## Acylcarnitines in human subcutaneous white adipose tissue from lean adults

Subcutaneous abdominal white adipose tissue from lean adults (BMI below 25) was pooled and analysed by HILIC LC-MS in positive ion mode, targeting acylcarnitines. Acylcarnitines are fatty acids esterified to carnitine. They carry acyl groups into mitochondria for beta-oxidation and reflect the balance between fatty acid supply and oxidation.

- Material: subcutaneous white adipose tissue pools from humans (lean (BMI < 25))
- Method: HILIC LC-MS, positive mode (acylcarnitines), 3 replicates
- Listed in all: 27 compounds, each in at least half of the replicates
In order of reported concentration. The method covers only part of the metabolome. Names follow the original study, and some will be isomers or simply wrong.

1. CAR 2:0
2. CAR 3:0
3. CAR 18:1
4. CAR 16:0
5. CAR 4:0
6. CAR 5:0
7. CAR 16:1
8. CAR 6:0
9. CAR 18:2
10. CAR 18:0
11. CAR 14:0
12. CAR 10:0
13. CAR 8:0
14. CAR 12:0
15. CAR 20:4
16. CAR 7:0
17. CAR 17:0
18. CAR 15:0
19. CAR 18:3
20. CAR 16:2
21. CAR 13:0
22. CAR 9:0
23. CAR 20:6
24. CAR 22:4
25. CAR 20:5
26. CAR 22:6	seen in 2 of 3
27. CAR 22:5	seen in 2 of 3

Acetylcarnitine (CAR 2:0) far outweighs every other species, which fits its role as a buffer for mitochondrial acetyl-CoA. Propionylcarnitine is next. The main long-chain forms are CAR 18:1 and CAR 16:0, matching the oleic and palmitic acids that dominate adipose fat stores. The replicates are repeat analyses of a single pooled sample, not separate individuals.